Gusb, Beta-glucuronidase in Rattus norvegicus

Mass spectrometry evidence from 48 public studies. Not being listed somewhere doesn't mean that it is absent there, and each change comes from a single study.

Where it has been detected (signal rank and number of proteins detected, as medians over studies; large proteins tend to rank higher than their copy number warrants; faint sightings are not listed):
- R28 cells [#350 of 4200 (1 study)]
- NR8383 macrophages [#210 of 1300 (1 study)]
- NR8383 cells [#530 of 3700 (2 studies, 280 to 770)]
- cardiomyocyte-neuron co-culture [#470 of 2500 (1 study)]
- intestinal fluid [#260 of 480 (1 study)]
- ovary [#910 of 2400 (1 study)]
- thymus [#1200 of 3800 (1 study)]
- liver [#1100 of 3300 (13 studies, middle half 870 to 1200)]
- RCS cells [#1200 of 3400 (1 study)]
- spleen [#1100 of 2600 (1 study)]
- oligodendrocyte precursor cells [#1300 of 3400 (1 study)]
- INS-1 832/13 cells [#1300 of 3200 (1 study)]
- PC12 cells [#1400 of 3900 (1 study)]
- urine [#1100 of 1900 (1 study)]
- INS-1E cells [#2500 of 10000 (1 study)]
- cardiomyocytes [#1900 of 5500 (1 study)]
- Sertoli cells [#1700 of 4400 (1 study)]
- lung [#2000 of 5100 (3 studies, 1700 to 2500)]
- kidney tubules [#2200 of 5900 (1 study)]
- kidney [#2300 of 5100 (5 studies, 1600 to 2800)]
- astrocytes [#2100 of 3700 (1 study)]
- bone marrow mesenchymal stromal cells [#3000 of 7300 (1 study)]
- glomerulus [#2800 of 6200 (1 study)]
- INS-1 cells [#2600 of 5000 (1 study)]
- prostate [#2300 of 3900 (1 study)]
- cultured neuronal cells [#3000 of 6300 (1 study)]
- lateral septum [#2600 of 3800 (1 study)]
- atrial cardiomyocytes [#2800 of 4400 (1 study)]
- heart primordium [#4000 of 7200 (1 study)]
- primitive heart tube [#4300 of 7100 (1 study)]
- heart [#4100 of 6500 (2 studies, 4000 to 4300)]
- neurointermediate lobe of pituitary [#4400 of 7400 (2 studies, 3800 to 5100)]

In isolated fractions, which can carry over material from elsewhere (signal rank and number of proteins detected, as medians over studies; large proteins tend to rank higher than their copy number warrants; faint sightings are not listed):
- liver, microsomes [#900 of 5400 (1 study)]
- INS-1E cells, nucleus [#1800 of 9300 (1 study)]
- INS-1E cells, membranes [#2200 of 9300 (1 study)]

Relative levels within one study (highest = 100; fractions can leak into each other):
- liver 100, spleen 45, kidney 22, lung 20, down to testis 9
- fractions of INS-1E cells: nucleus 100, membranes 52, whole 44, cytoplasm 4

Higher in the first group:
- 3 days of differentiation vs undifferentiated myoblasts, in membrane-enriched fraction of rat L6 myoblast cell line differentiated into myotubes: 1.5-fold (n=3)
- 7-day myotubes vs undifferentiated myoblasts, in membrane-enriched fraction of rat L6 myoblast cell line differentiated into myotubes: 1.6-fold (n=3)

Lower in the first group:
- bile acid diet (1% w/w, 10 days) vs control diet, in colonic epithelial cells isolated from male Wistar Munich rats: 1.4-fold (n=5)
- low-dose disulfiram vs control diet, in liver of adult male Sprague-Dawley rats fed a standard diet: 2.1-fold (n=8)
- high-dose disulfiram vs control diet, in liver of adult male Sprague-Dawley rats fed a standard diet: 2.2-fold (n=8)
- ZSF1 obese HFpEF vs WKY control, in liver of rats: 1.7-fold (n=5)

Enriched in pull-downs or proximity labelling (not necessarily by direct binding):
- UV crosslinking vs no UV, after pacSph labelling, in streptavidin pull-downs of pacSph-labelled sphingolipid-protein complexes from Sgpl1-knockout rat Ins1E cells: 10-fold (n=4, technical repeats)

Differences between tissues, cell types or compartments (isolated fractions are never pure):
- brain vs liver, in Rattus norvegicus: quantified only in liver (n=3)
- defect callus with scaffold vs contralateral bone, diabetic rats, 21 days, in femoral bone tissue of rats: 1.3-fold lower (n=4)
- cytoplasm vs total lysate, in Rattus norvegicus INS-1E cells: 14-fold lower (n=3)
- nucleus vs total lysate, in Rattus norvegicus INS-1E cells: 1.9-fold higher (n=3)
- kidney vs liver, in Rattus norvegicus: 2.7-fold lower (n=3)
- liver vs brain, in Rattus norvegicus: quantified only in liver (n=8, technical repeats)
- testis vs liver, both fresh frozen, in Rattus norvegicus: 9.9-fold lower (n=4)